## Bacteroides thetaiotaomicron BT_0866 (SusD homolog)

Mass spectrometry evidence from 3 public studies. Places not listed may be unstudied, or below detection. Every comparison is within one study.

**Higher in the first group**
  bamH deletion vs wild type, in total membrane fraction of Bacteroides thetaiotaomicron VPI-5482 cultured anaerobically in rich medium: 25x (n=3)
  rokA (glucokinase) deletion vs wild type, in whole cells of Bacteroides thetaiotaomicron VPI-5482: quantified only in Δglk (n=5)
  rokA deletion in ppGpp0 background vs ppGpp0 alone, in whole cells of Bacteroides thetaiotaomicron VPI-5482: 5.5x (n=6)

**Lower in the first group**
  glucose-6-phosphate dehydrogenase (BT1221) deletion vs wild type, in outer membrane vesicles from cultures of Bacteroides thetaiotaomicron VPI-5482: 3.6x (n=5)